## DBNL – Drebrin-like protein, Macaca mulatta [H9FTD9]

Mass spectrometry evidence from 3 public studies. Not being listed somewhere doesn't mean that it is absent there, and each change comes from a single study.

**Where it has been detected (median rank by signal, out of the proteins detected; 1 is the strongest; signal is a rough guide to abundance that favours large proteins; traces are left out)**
spleen; rank 490 of 6400 (1 study)
aortic arch; rank 720 of 4800 (1 study)
thymus; rank 910 of 6800 (1 study)
hippocampus; rank 940 of 5800 (1 study)
supramarginal gyrus; rank 980 of 6200 (1 study)
superior temporal gyrus; rank 960 of 6000 (1 study)
frontal pole; rank 1000 of 6000 (1 study)
lung; rank 1100 of 6200 (1 study)
carotid artery; rank 1000 of 4500 (1 study)
cecum; rank 1200 of 6500 (1 study)
femoral artery; rank 900 of 3500 (1 study)
thyroid gland; rank 1100 of 5000 (1 study)
hypothalamus; rank 1200 of 6100 (1 study)
fallopian tube; rank 1300 of 6400 (1 study)
femoral vein; rank 950 of 3300 (1 study)
duodenum; rank 1400 of 5900 (1 study)
uterus; rank 1200 of 4800 (1 study)
kidney; rank 1400 of 5900 (1 study)
stomach; rank 1500 of 6600 (1 study)
entorhinal cortex; rank 700 of 1300 (1 study)
adrenal gland; rank 1800 of 7100 (1 study)
pituitary gland; rank 1800 of 7200 (1 study)
ileocecum; rank 1600 of 5300 (1 study)
facial skin; rank 1300 of 3400 (1 study)
liver; rank 1600 of 4900 (1 study)
skin of back; rank 1600 of 5300 (1 study)
ovary; rank 1700 of 4400 (1 study)
pancreas; rank 2100 of 5300 (1 study)

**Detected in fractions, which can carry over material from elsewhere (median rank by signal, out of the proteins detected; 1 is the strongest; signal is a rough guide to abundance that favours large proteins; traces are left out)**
prefrontal cortex, heat-stable fraction; rank 64 of 1200 (1 study)

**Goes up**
elderly (23-27 years) vs juvenile (3 years) [ovary of female rhesus macaques]: 1.6x (n=4)